NPW (Neuropeptide W), Homo sapiens

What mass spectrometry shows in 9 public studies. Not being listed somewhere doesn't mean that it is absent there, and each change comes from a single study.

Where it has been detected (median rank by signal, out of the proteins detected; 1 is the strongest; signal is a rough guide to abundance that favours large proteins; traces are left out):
- hepatocytes	#2700 of 4100 (1 study)
- trophectoderm-like cells	#5700 of 8600 (1 study)
- HCT116 cells	#6000 of 9100 (2 studies, 4700 to 7300)

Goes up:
- microsatellite stable colorectal cancer vs healthy colon, in newly synthesized secreted proteins in culture medium of patient-derived colon organoids: 13-fold (n=3)
- 10 mM FAC vs untreated, in human Huh7 hepatoma cells: 2.7-fold (n=4)

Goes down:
- 3D culture vs 2D adherent culture, control shGFP cells, in human A673 Ewing sarcoma cells: 1.4-fold (n=3)
- auxin-induced UPF1 depletion (12 h) vs DMSO, in human HCT116 cells with auxin-inducible degron-tagged UPF1: 1.6-fold (n=3)
- auxin-induced UPF1 depletion (15 h) vs DMSO, in human HCT116 cells with auxin-inducible degron-tagged UPF1: 1.9-fold (n=5)
- auxin-induced UPF1 depletion (18 h) vs DMSO, in human HCT116 cells with auxin-inducible degron-tagged UPF1: 1.9-fold (n=5)
- auxin-induced UPF1 depletion (24 h) vs DMSO, in human HCT116 cells with auxin-inducible degron-tagged UPF1: 1.9-fold (n=4)
- PHD2 and GSTP1 double knockout vs control, in human HT29 colorectal cancer cells: 1.6-fold (n=3)
- 10 mM FAC with copper vs 10 mM FAC alone, in human Huh7 hepatoma cells: 2-fold (n=4)